== Protein abundance as a share of total copies in lung group 2 innate lymphoid cells from IL-33-treated mice (1 to 235 of 5423) ==

Group 2 innate lymphoid cells (ILC2) are tissue-resident lymphocytes that lack antigen receptors and respond quickly to epithelial alarmins such as IL-33 by proliferating and secreting type 2 cytokines like IL-5 and IL-13. Wild-type mice were given IL-33 to expand these cells, and ILC2 were sort-purified from the lungs and analysed by label-free proteomics. Copy numbers per cell were estimated with the histone ruler, which scales each protein's signal to the histone content expected from the cell's DNA.

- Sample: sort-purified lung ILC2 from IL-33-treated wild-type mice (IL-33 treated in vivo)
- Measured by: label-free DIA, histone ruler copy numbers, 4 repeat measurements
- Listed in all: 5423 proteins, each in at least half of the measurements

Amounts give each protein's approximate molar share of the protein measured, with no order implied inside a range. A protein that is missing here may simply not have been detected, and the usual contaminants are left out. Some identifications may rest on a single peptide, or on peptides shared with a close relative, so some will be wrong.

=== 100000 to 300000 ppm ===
H2bc7/H2bc12 (Histone H2B type 1-F/J/L) [P10853]; H4c1 (Histone H4) [P62806].

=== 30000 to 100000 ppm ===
H1-3 (Histone H1.3) [P43277]; H2ac4/H2ac6/H2ac7/… (Histone H2A type 1-B) [C0HKE1]; H3c2 (Histone H3.2) [P84228].

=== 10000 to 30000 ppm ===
Actb (Actin, cytoplasmic 1) [P60710]; H1-5 (Histone H1.5) [P43276]; Pfn1 (Profilin-1) [P62962]; Ppia (Peptidyl-prolyl cis-trans isomerase A) [P17742].

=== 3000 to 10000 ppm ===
Cfl1 (Cofilin-1) [P18760]; Coro1a (Coronin-1A) [O89053]; Cotl1 (Coactosin-like protein) [Q9CQI6]; Eef1a1 (Elongation factor 1-alpha 1) [P10126]; Gapdh (Glyceraldehyde-3-phosphate dehydrogenase) [P16858]; H1-2 (Histone H1.2) [P15864]; H1-4 (Histone H1.4) [P43274]; Hmgb2 (High mobility group protein B2) [P30681]; Lcp1 (Plastin-2) [Q61233]; Ldha (L-lactate dehydrogenase A chain) [P06151]; Lgals1 (Galectin-1) [P16045]; Nme2 (Nucleoside diphosphate kinase B) [Q01768]; Ptma (Prothymosin alpha) [P26350]; Rps27a (Ubiquitin-ribosomal protein eS31 fusion protein) [P62983]; S100a4 (Protein S100-A4) [P07091]; Slc25a5 (ADP/ATP translocase 2) [P51881]; Tagln2 (Transgelin-2) [Q9WVA4]; Tmsb4x (Thymosin beta-4) [P20065]; Tuba1a (Tubulin alpha-1A chain) [P68369]; Tubb4b (Tubulin beta-4B chain) [P68372]; Vim (Vimentin) [P20152].

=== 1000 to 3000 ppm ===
Actg1 (Actin, cytoplasmic 2) [P63260]; Actr3 (Actin-related protein 3) [Q99JY9]; Alb (Albumin) [P07724]; Aldoa (Fructose-bisphosphate aldolase A) [P05064]; Anp32a (Acidic leucine-rich nuclear phosphoprotein 32 family member A) [O35381]; Anxa2 (Annexin A2) [P07356]; Anxa6 (Annexin A6) [P14824]; Arg1 (Arginase-1) [Q61176]; Arhgdia (Rho GDP-dissociation inhibitor 1) [Q99PT1]; Arhgdib (Rho GDP-dissociation inhibitor 2) [Q61599]; Arpc2 (Actin-related protein 2/3 complex subunit 2) [Q9CVB6]; Arpc4 (Actin-related protein 2/3 complex subunit 4) [P59999]; Atp5f1a (ATP synthase F(1) complex subunit alpha, mitochondrial) [Q03265]; Atp5f1b (ATP synthase F(1) complex catalytic subunit beta, mitochondrial) [P56480]; Calr (Calreticulin) [P14211]; Cap1 (Adenylyl cyclase-associated protein 1) [P40124]; Capzb (F-actin-capping protein subunit beta) [P47757]; Clic1 (Chloride intracellular channel protein 1) [Q9Z1Q5]; Cox4i1 (Cytochrome c oxidase subunit 4 isoform 1, mitochondrial) [P19783]; Cox6b1 (Cytochrome c oxidase subunit 6B1) [P56391].
Cox6c (Cytochrome c oxidase subunit 6C) [Q9CPQ1]; Crip1 (Cysteine-rich protein 1) [P63254]; Eef2 (Elongation factor 2) [P58252]; Eif4a1 (Eukaryotic initiation factor 4A-I) [P60843]; Eif5a (Eukaryotic translation initiation factor 5A-1) [P63242]; Eno1 (Alpha-enolase) [P17182]; H1-1 (Histone H1.1) [P43275]; H2az1/H2az2 (Histone H2A.Z) [P0C0S6]; Hba (Hemoglobin subunit alpha) [P01942]; Hmgb1 (High mobility group protein B1) [P63158]; Hnrnpa2b1 (Heterogeneous nuclear ribonucleoproteins A2/B1) [O88569]; Hnrnpa3 (Heterogeneous nuclear ribonucleoprotein A3) [Q8BG05]; Hnrnpk (Heterogeneous nuclear ribonucleoprotein K) [P61979]; Hnrnpu (Heterogeneous nuclear ribonucleoprotein U) [Q8VEK3]; Hsp90ab1 (Heat shock protein HSP 90-beta) [P11499]; Hspa5 (Endoplasmic reticulum chaperone BiP) [P20029]; Hspa8 (Heat shock cognate 71 kDa protein) [P63017]; Hspd1 (60 kDa heat shock protein, mitochondrial) [P63038]; Hspe1 (10 kDa heat shock protein, mitochondrial) [Q64433]; Lmnb1 (Lamin-B1) [P14733].
Macroh2a1 (Core histone macro-H2A.1) [Q9QZQ8]; Mdh2 (Malate dehydrogenase, mitochondrial) [P08249]; Myh9 (Myosin-9) [Q8VDD5]; Myl12b (Myosin regulatory light chain 12B) [Q3THE2]; Ncl (Nucleolin) [P09405]; Npm1 (Nucleophosmin) [Q61937]; Pdia3 (Protein disulfide-isomerase A3) [P27773]; Pgk1 (Phosphoglycerate kinase 1) [P09411]; Pkm (Pyruvate kinase PKM) [P52480]; Ppib (Peptidyl-prolyl cis-trans isomerase B) [P24369]; Prdx1 (Peroxiredoxin-1) [P35700]; Rac1 (Ras-related C3 botulinum toxin substrate 1) [P63001]; Rack1 (Small ribosomal subunit protein RACK1) [P68040]; Ran (GTP-binding nuclear protein Ran) [P62827]; Rpl22 (Large ribosomal subunit protein eL22) [P67984]; Rpl27 (Large ribosomal subunit protein eL27) [P61358]; Rpl30 (Large ribosomal subunit protein eL30) [P62889]; Rplp2 (Large ribosomal subunit protein P2) [P99027]; Rps11 (Small ribosomal subunit protein uS17) [P62281]; Rps12 (Small ribosomal subunit protein eS12) [P63323].
Rps13 (Small ribosomal subunit protein uS15) [P62301]; Rps14 (Small ribosomal subunit protein uS11) [P62264]; Rps15a (Small ribosomal subunit protein uS8) [P62245]; Rps16 (Small ribosomal subunit protein uS9) [P14131]; Rps18 (Small ribosomal subunit protein uS13) [P62270]; Rps2 (Small ribosomal subunit protein uS5) [P25444]; Rps25 (Small ribosomal subunit protein eS25) [P62852]; Rps28 (Small ribosomal subunit protein eS28) [P62858]; Rps3 (Small ribosomal subunit protein uS3) [P62908]; Rps3a (Small ribosomal subunit protein eS1) [P97351]; Rps4x (Small ribosomal subunit protein eS4) [P62702]; Rps7 (Small ribosomal subunit protein eS7) [P62082]; Rps8 (Small ribosomal subunit protein eS8) [P62242]; Rps9 (Small ribosomal subunit protein uS4) [Q6ZWN5]; S100a6 (Protein S100-A6) [P14069]; Sh3bgrl3 (SH3 domain-binding glutamic acid-rich-like protein 3) [Q91VW3]; Snrpd3 (Small nuclear ribonucleoprotein Sm D3) [P62320]; Sod1 (Superoxide dismutase [Cu-Zn]) [P08228]; Sub1 (Activated RNA polymerase II transcriptional coactivator p15) [P11031]; Tkt (Transketolase) [P40142].
Tpm3 (Tropomyosin alpha-3 chain) [P21107]; Txn (Thioredoxin) [P10639]; Ywhab (14-3-3 protein beta/alpha) [Q9CQV8]; Ywhaz (14-3-3 protein zeta/delta) [P63101].

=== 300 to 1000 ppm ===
Actr2 (Actin-related protein 2) [P61161]; Ahcy (Adenosylhomocysteinase) [P50247]; Akr1b1 (Aldo-keto reductase family 1 member B1) [P45376]; Anp32b (Acidic leucine-rich nuclear phosphoprotein 32 family member B) [Q9EST5]; Apmap (Adipocyte plasma membrane-associated protein) [Q9D7N9]; Arf5 (ADP-ribosylation factor 5) [P84084]; Arpc1b (Actin-related protein 2/3 complex subunit 1B) [Q9WV32]; Arpc3 (Actin-related protein 2/3 complex subunit 3) [Q9JM76]; Arpc5 (Actin-related protein 2/3 complex subunit 5) [Q9CPW4]; Atp5me (ATP synthase F(0) complex subunit e, mitochondrial) [Q06185]; Atp5mf (ATP synthase F(0) complex subunit f, mitochondrial) [P56135]; Atp5pd (ATP synthase peripheral stalk subunit d, mitochondrial) [Q9DCX2]; Calm1/Calm2/Calm3 (Calmodulin-1) [P0DP26]; Capza1 (F-actin-capping protein subunit alpha-1) [P47753]; Cbx3 (Chromobox protein homolog 3) [P23198]; Cct8 (T-complex protein 1 subunit theta) [P42932]; Cdc42 (Cell division control protein 42 homolog) [P60766]; Chil4 (Chitinase-like protein 4) [Q91Z98]; Cs (Citrate synthase, mitochondrial) [Q9CZU6]; Cycs (Cytochrome c, somatic) [P62897]; Ddx39a (ATP-dependent RNA helicase DDX39A) [Q8VDW0]; Eef1g (Elongation factor 1-gamma) [Q9D8N0].
Etfb (Electron transfer flavoprotein subunit beta) [Q9DCW4]; Fam107b (Protein FAM107B) [Q3TGF2]; Fau (Ubiquitin-like FUBI-ribosomal protein eS30 fusion protein) [P62862]; Glud1 (Glutamate dehydrogenase 1, mitochondrial) [P26443]; Got2 (Aspartate aminotransferase, mitochondrial) [P05202]; Gstp1 (Glutathione S-transferase P 1) [P19157]; H2-D1 (H-2 class I histocompatibility antigen, D-B alpha chain) [P01899]; H2-K1 (H-2 class I histocompatibility antigen, K-B alpha chain) [P01901]; Hbb-b1 (Hemoglobin subunit beta-1) [P02088]; Hnrnpa1 (Heterogeneous nuclear ribonucleoprotein A1) [P49312]; Hnrnpab (Heterogeneous nuclear ribonucleoprotein A/B) [Q99020]; Hnrnpc (Heterogeneous nuclear ribonucleoproteins C1/C2) [Q9Z204]; Hnrnph1 (Heterogeneous nuclear ribonucleoprotein H) [O35737]; Hnrnpm (Heterogeneous nuclear ribonucleoprotein M) [Q9D0E1]; Hsp90aa1 (Heat shock protein HSP 90-alpha) [P07901]; Hsp90b1 (Endoplasmin) [P08113]; Hspa1b (Heat shock 70 kDa protein 1B) [P17879]; Lsp1 (Lymphocyte-specific protein 1) [P19973]; Mdh1 (Malate dehydrogenase, cytoplasmic) [P14152]; Msn (Moesin) [P26041]; Ndufa4 (Cytochrome c oxidase subunit NDUFA4) [Q62425]; Nme1 (Nucleoside diphosphate kinase A) [P15532].
Park7 (Parkinson disease protein 7 homolog) [Q99LX0]; Pcbp2 (Poly(rC)-binding protein 2) [Q61990]; Pcna (Proliferating cell nuclear antigen) [P17918]; Pebp1 (Phosphatidylethanolamine-binding protein 1) [P70296]; Pgam1 (Phosphoglycerate mutase 1) [Q9DBJ1]; Prdx2 (Peroxiredoxin-2) [Q61171]; Prdx6 (Peroxiredoxin-6) [O08709]; Psma1 (Proteasome subunit alpha type-1) [Q9R1P4]; Psme1 (Proteasome activator complex subunit 1) [P97371]; Rab7a (Ras-related protein Rab-7a) [P51150]; Rac2 (Ras-related C3 botulinum toxin substrate 2) [Q05144]; Rap1b (Ras-related protein Rap-1b) [Q99JI6]; Rdx (Radixin) [P26043]; Rhoa (Transforming protein RhoA) [Q9QUI0]; Rpl10a (Large ribosomal subunit protein uL1) [P53026]; Rpl11 (Large ribosomal subunit protein uL5) [Q9CXW4]; Rpl12 (Large ribosomal subunit protein uL11) [P35979]; Rpl13 (Large ribosomal subunit protein eL13) [P47963]; Rpl13a (Large ribosomal subunit protein uL13) [P19253]; Rpl14 (Large ribosomal subunit protein eL14) [Q9CR57]; Rpl17 (Large ribosomal subunit protein uL22) [Q9CPR4]; Rpl18 (Large ribosomal subunit protein eL18) [P35980].
Rpl18a (Large ribosomal subunit protein eL20) [P62717]; Rpl23 (Large ribosomal subunit protein uL14) [P62830]; Rpl23a (Large ribosomal subunit protein uL23) [P62751]; Rpl24 (Large ribosomal subunit protein eL24) [Q8BP67]; Rpl26 (Large ribosomal subunit protein uL24) [P61255]; Rpl27a (Large ribosomal subunit protein uL15) [P14115]; Rpl28 (Large ribosomal subunit protein eL28) [P41105]; Rpl3 (Large ribosomal subunit protein uL3) [P27659]; Rpl31 (Large ribosomal subunit protein eL31) [P62900]; Rpl34 (Large ribosomal subunit protein eL34) [Q9D1R9]; Rpl35 (Large ribosomal subunit protein uL29) [Q6ZWV7]; Rpl35a (Large ribosomal subunit protein eL33) [O55142]; Rpl38 (Large ribosomal subunit protein eL38) [Q9JJI8]; Rpl4 (Large ribosomal subunit protein uL4) [Q9D8E6]; Rpl6 (Large ribosomal subunit protein eL6) [P47911]; Rpl7 (Large ribosomal subunit protein uL30) [P14148]; Rpl7a (Large ribosomal subunit protein eL8) [P12970]; Rpl8 (Large ribosomal subunit protein uL2) [P62918]; Rpl9 (Large ribosomal subunit protein uL6) [P51410]; Rplp0 (Large ribosomal subunit protein uL10) [P14869]; Rps10 (Small ribosomal subunit protein eS10) [P63325]; Rps17 (Small ribosomal subunit protein eS17) [P63276].
Rps19 (Small ribosomal subunit protein eS19) [Q9CZX8]; Rps20 (Small ribosomal subunit protein uS10) [P60867]; Rps21 (Small ribosomal subunit protein eS21) [Q9CQR2]; Rps23 (Small ribosomal subunit protein uS12) [P62267]; Rps24 (Small ribosomal subunit protein eS24) [P62849]; Rps26 (Small ribosomal subunit protein eS26) [P62855]; Rps5 (Small ribosomal subunit protein uS7) [P97461]; Rps6 (Small ribosomal subunit protein eS6) [P62754]; Rpsa (Small ribosomal subunit protein uS2) [P14206]; Set (Protein SET) [Q9EQU5]; Slc25a3 (Solute carrier family 25 member 3) [Q8VEM8]; Snrpb/Snrpn (Small nuclear ribonucleoprotein-associated protein B) [P27048]; Snrpd1 (Small nuclear ribonucleoprotein Sm D1) [P62315]; Snrpd2 (Small nuclear ribonucleoprotein Sm D2) [P62317]; Snu13 (NHP2-like protein 1) [Q9D0T1]; Srsf1 (Serine/arginine-rich splicing factor 1) [Q6PDM2]; Srsf3 (Serine/arginine-rich splicing factor 3) [P84104]; Stmn1 (Stathmin) [P54227]; Thy1 (Thy-1 membrane glycoprotein) [P01831]; Tmpo (Lamina-associated polypeptide 2, isoforms beta/delta/epsilon/gamma) [Q61029]; Tpi1 (Triosephosphate isomerase) [P17751]; Tuba4a (Tubulin alpha-4A chain) [P68368].
Tubb2a (Tubulin beta-2A chain) [Q7TMM9]; Tubb5 (Tubulin beta-5 chain) [P99024]; Ube2i (SUMO-conjugating enzyme UBC9) [P63280]; Ube2l3 (Ubiquitin-conjugating enzyme E2 L3) [P68037]; Vcp (Transitional endoplasmic reticulum ATPase) [Q01853]; Vdac1 (Non-selective voltage-gated ion channel VDAC1) [Q60932]; Vdac2 (Non-selective voltage-gated ion channel VDAC2) [Q60930]; Wdr1 (WD repeat-containing protein 1) [O88342]; Ywhae (14-3-3 protein epsilon) [P62259]; Ywhah (14-3-3 protein eta) [P68510]; Ywhaq (14-3-3 protein theta) [P68254].

Core histones and linker histone H1 variants dominate the top of the list, as expected for a small lymphocyte with a large nucleus relative to its cytoplasm. Leukocyte cytoskeletal proteins such as cytoplasmic actin, profilin-1, cofilin-1, thymosin beta-4, plastin-2 and coronin-1A rank high, along with glycolytic enzymes. Arginase-1, a recognised marker of activated ILC2, sits among the most abundant proteins. Values are each protein's percentage of total estimated copies, not absolute copies per cell. No peptide counts are given, so some low-ranked entries may be false single-peptide matches.